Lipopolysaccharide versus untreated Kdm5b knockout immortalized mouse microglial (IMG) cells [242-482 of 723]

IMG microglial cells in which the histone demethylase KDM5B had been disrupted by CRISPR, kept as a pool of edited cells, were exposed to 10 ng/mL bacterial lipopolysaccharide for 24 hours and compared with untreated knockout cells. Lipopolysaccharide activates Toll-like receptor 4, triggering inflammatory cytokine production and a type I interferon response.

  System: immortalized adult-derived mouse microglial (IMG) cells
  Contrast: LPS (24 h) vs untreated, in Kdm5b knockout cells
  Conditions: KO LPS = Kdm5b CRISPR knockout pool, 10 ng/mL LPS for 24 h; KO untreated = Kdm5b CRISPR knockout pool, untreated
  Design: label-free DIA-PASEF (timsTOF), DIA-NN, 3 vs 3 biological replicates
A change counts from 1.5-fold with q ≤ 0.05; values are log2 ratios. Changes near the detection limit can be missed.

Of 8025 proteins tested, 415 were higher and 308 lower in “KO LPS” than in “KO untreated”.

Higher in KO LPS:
Zwint (Outer kinetochore KNL1 complex subunit ZWINT): +1.4; Fosl2 (Fos-related antigen 2): +1.3; Pik3ap1 (Phosphoinositide 3-kinase adapter protein 1): +1.3; Uchl1 (Ubiquitin carboxyl-terminal hydrolase isozyme L1): +1.3; Ikbke (Inhibitor of nuclear factor kappa-B kinase subunit epsilon): +1.3; Glrx (Glutaredoxin-1): +1.3; Fmnl2 (Formin-like protein 2): +1.3; C3 (Complement C3): +1.3; Serpinb9 (Leukocyte elastase inhibitor): +1.3; Slc6a9 (Sodium- and chloride-dependent glycine transporter 1): +1.3; Grap (GRB2-related adapter protein): +1.3.
Rab20 (Ras-related protein Rab-20): +1.3; Trem3 (Triggering receptor expressed on myeloid cells 3): +1.3; Csf1 (Macrophage colony-stimulating factor 1): +1.3; Adgre1 (Adhesion G protein-coupled receptor E1): +1.3; Fyb1 (FYN-binding protein 1): +1.3; Itgb7 (Integrin beta-7): +1.3; Hif1a (Hypoxia-inducible factor 1-alpha): +1.3; Hmox1 (Heme oxygenase 1): +1.2; Slc4a7 (Sodium bicarbonate cotransporter 3): +1.2; Stx11 (Syntaxin-11): +1.2; Plpp3 (Phospholipid phosphatase 3): +1.2.
Atf6 (Cyclic AMP-dependent transcription factor ATF-6 alpha): +1.2; Dgkh (Diacylglycerol kinase eta): +1.2; Slc7a2 (Cationic amino acid transporter 2): +1.2; Tubb6 (Tubulin beta-6 chain): +1.2; Tnfaip3 (Tumor necrosis factor alpha-induced protein 3): +1.2; Plxna1 (Plexin-A1): +1.2; Lrrc8d (Volume-regulated anion channel subunit LRRC8D): +1.2; Plekhh3 (Pleckstrin homology domain-containing family H member 3): +1.2; Samsn1 (SAM domain-containing protein SAMSN-1): +1.2; Bcat1 (Branched-chain-amino-acid aminotransferase, cytosolic): +1.1; Eif1ad (Probable RNA-binding protein EIF1AD): +1.1.
Tnip1 (TNFAIP3-interacting protein 1): +1.1; Adar (Double-stranded RNA-specific adenosine deaminase): +1.1; Hcls1 (Hematopoietic lineage cell-specific protein): +1.1; Gclm (Glutamate--cysteine ligase regulatory subunit): +1.1; Calcrl (Calcitonin gene-related peptide type 1 receptor): +1.1; Ifitm2 (Interferon-induced transmembrane protein 2): +1.1; Fam20c (Extracellular serine/threonine protein kinase FAM20C): +1.1; Srxn1 (Sulfiredoxin-1): +1.1; H2-T23 (H-2 class I histocompatibility antigen, D-37 alpha chain): +1.1; Sesn2 (Sestrin-2): +1.1; Fth1 (Ferritin heavy chain): +1.1.
Itgal (Integrin alpha-L): +1.1; Tet2 (Methylcytosine dioxygenase TET2): +1.1; Dst (Dystonin): +1.1; Phf19 (PHD finger protein 19): +1.1; Clec4d (C-type lectin domain family 4 member D): +1.1; Blvrb (Flavin reductase (NADPH)): +1.1; Eif2ak2 (Interferon-induced, double-stranded RNA-activated protein kinase): +1.1; Dtx3l (E3 ubiquitin-protein ligase DTX3L): +1.1; Sh3bp2 (SH3 domain-binding protein 2): +1.1; Tnfsf9 (Tumor necrosis factor ligand superfamily member 9): +1.0; Eaf1 (ELL-associated factor 1): +1.0.
Ifi47 (GTP-binding protein): +1.0; Aldh1l2 (Mitochondrial 10-formyltetrahydrofolate dehydrogenase): +1.0; Ifi207 (Interferon-activated gene 207): +1.0; Gk (Glycerol kinase): +1.0; Nfkb1 (Nuclear factor NF-kappa-B p105 subunit): +1.0; Pvr (Poliovirus receptor): +1.0; Arap1 (Arf-GAP with Rho-GAP domain, ANK repeat and PH domain-containing protein 1): +1.0; Blnk (B-cell linker protein): +1.0; Rassf4 (Ras association domain-containing protein 4): +1.0; Herc6 (E3 ISG15--protein ligase Herc6): +1.0; Rusc2 (AP-4 complex accessory subunit RUSC2): +1.0.
Rnf149 (E3 ubiquitin-protein ligase RNF149): +1.0; Cd82 (CD82 antigen): +1.0; Ptgir (Prostacyclin receptor): +1.0; Ggct (Gamma-glutamylcyclotransferase): +1.0; Tnfrsf1b (Tumor necrosis factor receptor superfamily member 1B): +1.0; Ptprj (Receptor-type tyrosine-protein phosphatase eta): +1.0; Tapbp (Tapasin): +1.0; Nfat5 (Nuclear factor of activated T-cells 5): +1.0; Mov10 (Putative helicase MOV-10): +1.0; Tlr2 (Toll-like receptor 2): +1.0; Lmo4 (LIM domain transcription factor LMO4): +1.0.
Acsl1 (Long-chain-fatty-acid--CoA ligase 1): +1.0; Malt1 (Mucosa-associated lymphoid tissue lymphoma translocation protein 1 homolog): +1.0; Pde2a (cGMP-dependent 3',5'-cyclic phosphodiesterase): +1.0; Rbpj (Recombining binding protein suppressor of hairless): +1.0; Parp12 (Protein mono-ADP-ribosyltransferase PARP12): +0.9; Psmd10 (26S proteasome non-ATPase regulatory subunit 10): +0.9; Irak2 (Interleukin-1 receptor-associated kinase-like 2): +0.9; Msr1 (Macrophage scavenger receptor types I and II): +0.9; Cox17 (Cytochrome c oxidase copper chaperone): +0.9; Cfp (Properdin): +0.9; Mtf1 (Metal regulatory transcription factor 1): +0.9.
Mthfd2 (Bifunctional methylenetetrahydrofolate dehydrogenase/cyclohydrolase, mitochondrial): +0.9; Cpne2 (Copine-2): +0.9; Txnrd1 (Thioredoxin reductase 1, cytoplasmic): +0.9; Tanc1 (Protein TANC1): +0.9; Abcc5 (ATP-binding cassette sub-family C member 5): +0.9; Eif4g2 (Eukaryotic translation initiation factor 4 gamma 2): +0.9; Skap2 (Src kinase-associated phosphoprotein 2): +0.9; Riok3 (Serine/threonine-protein kinase RIO3): +0.9; Jun (Transcription factor Jun): +0.9; Adhfe1 (Hydroxyacid-oxoacid transhydrogenase, mitochondrial): +0.9; Ripk2 (Receptor-interacting serine/threonine-protein kinase 2): +0.9.
Gas7 (Growth arrest-specific protein 7): +0.9; Plin2 (Perilipin-2): +0.9; Tacc3 (Transforming acidic coiled-coil-containing protein 3): +0.9; Myo1b (Unconventional myosin-Ib): +0.9; Fez2 (Fasciculation and elongation protein zeta-2): +0.9; Maco1 (Macoilin): +0.9; Limd2 (LIM domain-containing protein 2): +0.9; Cpeb4 (Cytoplasmic polyadenylation element-binding protein 4): +0.9; Rhob (Rho-related GTP-binding protein RhoB): +0.9; Slfn3 (Schlafen 3): +0.9; Esd (S-formylglutathione hydrolase): +0.9.
Spty2d1 (Protein SPT2 homolog): +0.9; Atp8b4 (Phospholipid-transporting ATPase): +0.9; Bcl3 (B-cell lymphoma 3 protein homolog): +0.9; Ogfr (Opioid growth factor receptor): +0.9; Slc20a1 (Sodium-dependent phosphate transporter 1): +0.9; Selenoh (Selenoprotein H): +0.9; Fcgr3 (Low affinity immunoglobulin gamma Fc region receptor III): +0.9; Grpel2 (GrpE protein homolog 2, mitochondrial): +0.9; Carhsp1 (Calcium-regulated heat stable protein 1): +0.9; Uba7 (Ubiquitin-like modifier-activating enzyme 7): +0.9; Me1 (NADP-dependent malic enzyme): +0.9.

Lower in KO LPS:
Tspan7 (Tetraspanin-7): -0.9; Sesn1 (Sestrin-1): -0.9; Brpf3 (Bromodomain and PHD finger-containing protein 3): -0.9; Plekhm1 (Pleckstrin homology domain-containing family M member 1): -0.9; Ing4 (Inhibitor of growth protein 4): -0.9; Atp6v0d2 (V-type proton ATPase subunit d 2): -0.9; Btd (Biotinidase): -0.9; Rgn (Regucalcin): -0.9; Naga (Alpha-N-acetylgalactosaminidase): -0.9; Tspan13 (Tetraspanin-13): -0.9; Otulinl (Inactive ubiquitin thioesterase OTULINL): -0.9; Khk (Ketohexokinase): -0.9; Bphl (Serine hydrolase BPHL): -0.9; Ttyh3 (Protein tweety homolog 3): -0.8; Slc37a2 (Glucose-6-phosphate exchanger SLC37A2): -0.8.
Acot13 (Acyl-coenzyme A thioesterase 13): -0.8; Slc39a10 (Zinc transporter ZIP10): -0.8; Nfix (Nuclear factor 1 X-type): -0.8; Myo1f (Unconventional myosin-If): -0.8; Tpp1 (Tripeptidyl-peptidase 1): -0.8; Cdca7 (Cell division cycle-associated protein 7): -0.8; Gnpda1 (Glucosamine-6-phosphate deaminase 1): -0.8; Nme3 (Nucleoside diphosphate kinase 3): -0.8; Als2cl (ALS2 C-terminal-like protein): -0.8; Pacs2 (Phosphofurin acidic cluster sorting protein 2): -0.8; Maf1 (Repressor of RNA polymerase III transcription MAF1 homolog): -0.8; Acss1 (Acetyl-coenzyme A synthetase 2-like, mitochondrial): -0.8; Q8VE95 (UPF0598 protein C8orf82 homolog): -0.8; Alox5ap (Arachidonate 5-lipoxygenase-activating protein): -0.8; Smpd1 (Sphingomyelin phosphodiesterase): -0.8.
Dnmt3b (DNA (cytosine-5)-methyltransferase 3B): -0.8; Daglb (Diacylglycerol lipase-beta): -0.8; Auh (Methylglutaconyl-CoA hydratase, mitochondrial): -0.8; Acaa2 (3-ketoacyl-CoA thiolase, mitochondrial): -0.8; Il6st (Interleukin-6 receptor subunit beta): -0.8; Ndufa2 (NADH dehydrogenase [ubiquinone] 1 alpha subcomplex subunit 2): -0.8; Stmn2 (Stathmin-2): -0.8; Cnnm3 (Metal transporter CNNM3): -0.8; Ethe1 (Persulfide dioxygenase ETHE1, mitochondrial): -0.8; Ndufs5 (NADH dehydrogenase [ubiquinone] iron-sulfur protein 5): -0.8; Eepd1 (Endonuclease/exonuclease/phosphatase family domain-containing protein 1): -0.8; Sort1 (Sortilin): -0.8; Sdhc (Succinate dehydrogenase cytochrome b560 subunit, mitochondrial): -0.8; Tk1 (Thymidine kinase, cytosolic): -0.8; Fxyd5 (FXYD domain-containing ion transport regulator 5): -0.8.
Nudt14 (Uridine diphosphate glucose pyrophosphatase NUDT14): -0.8; Capn2 (Calpain-2 catalytic subunit): -0.8; Tmem19 (Transmembrane protein 19): -0.8; Hdhd5 (Haloacid dehalogenase-like hydrolase domain-containing 5): -0.8; Sfxn3 (Sideroflexin-3): -0.8; Tlr7 (Toll-like receptor 7): -0.8; Slc66a2 (Solute carrier family 66 member 2): -0.8; Arhgap6 (Rho GTPase-activating protein 6): -0.8; Fblim1 (Filamin-binding LIM protein 1): -0.8; Acad8 (Isobutyryl-CoA dehydrogenase, mitochondrial): -0.8; Fundc1 (FUN14 domain-containing protein 1): -0.8; Dglucy (D-glutamate cyclase, mitochondrial): -0.8; Rab3d (Ras-related protein Rab-3D): -0.8; Hip1 (Huntingtin-interacting protein 1): -0.8; Calhm2 (Calcium homeostasis modulator protein 2): -0.8.
Pcyox1l (Prenylcysteine oxidase 1-like): -0.8; Tlr13 (Toll-like receptor 13): -0.8; Zmym3 (Zinc finger MYM-type protein 3): -0.8; Ndufs6 (NADH dehydrogenase [ubiquinone] iron-sulfur protein 6, mitochondrial): -0.8; Kank2 (KN motif and ankyrin repeat domain-containing protein 2): -0.8; Pbxip1 (Pre-B-cell leukemia transcription factor-interacting protein 1): -0.8; Ndufb7 (NADH dehydrogenase [ubiquinone] 1 beta subcomplex subunit 7): -0.8; Serpinb1a (Leukocyte elastase inhibitor A): -0.8; Sptbn1 (Spectrin beta chain, non-erythrocytic 1): -0.7; Adcy7 (Adenylate cyclase type 7): -0.7; Rnf130 (E3 ubiquitin-protein ligase RNF130): -0.7; Hmg20a (High mobility group protein 20A): -0.7; Tmod1 (Tropomodulin-1): -0.7; Rgs10 (Regulator of G-protein signaling 10): -0.7; Phlpp1 (PH domain leucine-rich repeat-containing protein phosphatase 1): -0.7.
Znf385a (Zinc finger protein 385A): -0.7; Mapkapk3 (MAP kinase-activated protein kinase 3): -0.7; Stmn1 (Stathmin): -0.7; Arl2bp (ADP-ribosylation factor-like protein 2-binding protein): -0.7; Hmgcr (3-hydroxy-3-methylglutaryl-coenzyme A reductase): -0.7; Pakap (PALM2-AKAP2 fusion protein): -0.7; Man2b2 (Epididymis-specific alpha-mannosidase): -0.7; Ankrd44 (Serine/threonine-protein phosphatase 6 regulatory ankyrin repeat subunit B): -0.7; Plxnc1 (Plexin-C1): -0.7; Cyp27a1 (Sterol 26-hydroxylase, mitochondrial): -0.7; Saysd1 (SAYSvFN domain-containing protein 1): -0.7; Cst3 (Cystatin-C): -0.7; Fads2 (Acyl-CoA 6-desaturase): -0.7; Lrrc75a (Leucine-rich repeat-containing protein 75A): -0.7; Ndufa12 (NADH dehydrogenase [ubiquinone] 1 alpha subcomplex subunit 12): -0.7.
Ptov1 (Prostate tumor-overexpressed gene 1 protein homolog): -0.7; Pcnx3 (Pecanex-like protein 3): -0.7; Rusf1 (RUS family member 1): -0.7; Fgd2 (FYVE, RhoGEF and PH domain-containing protein 2): -0.7; Cdc42ep3 (Cdc42 effector protein 3): -0.7; Chek2 (Serine/threonine-protein kinase Chk2): -0.7; Mto1 (5-taurinomethyluridine-[tRNA] synthase subunit MTO1, mitochondrial): -0.7; Tfeb (Transcription factor EB): -0.7; Mrps21 (Small ribosomal subunit protein bS21m): -0.7; Pcyox1 (Prenylcysteine oxidase 1): -0.7; Icam2 (Intercellular adhesion molecule 2): -0.7; Glt8d1 (Glycosyltransferase 8 domain-containing protein 1): -0.7; Snx24 (Sorting nexin-24): -0.7; Saraf (Store-operated calcium entry-associated regulatory factor): -0.7; Glg1 (Golgi apparatus protein 1): -0.7.
Prkra (Interferon-inducible double-stranded RNA-dependent protein kinase activator A): -0.7; Ctss (Cathepsin S): -0.7; Fhod1 (FH1/FH2 domain-containing protein 1): -0.7; Oxsm (3-oxoacyl-[acyl-carrier-protein] synthase, mitochondrial): -0.7; Fuca1 (Tissue alpha-L-fucosidase): -0.7; Lyz2 (Lysozyme C-2): -0.7; Fes (Tyrosine-protein kinase Fes/Fps): -0.7; Ptpra (Receptor-type tyrosine-protein phosphatase alpha): -0.7; Siva1 (Apoptosis regulatory protein Siva): -0.7; Gamt (Guanidinoacetate N-methyltransferase): -0.7; Aamdc (Mth938 domain-containing protein): -0.7; Pomt1 (Protein O-mannosyl-transferase 1): -0.7; Dmac2 (Distal membrane-arm assembly complex protein 2): -0.7; Sorl1 (Sortilin-related receptor): -0.7; Sash3 (SAM and SH3 domain-containing protein 3): -0.7.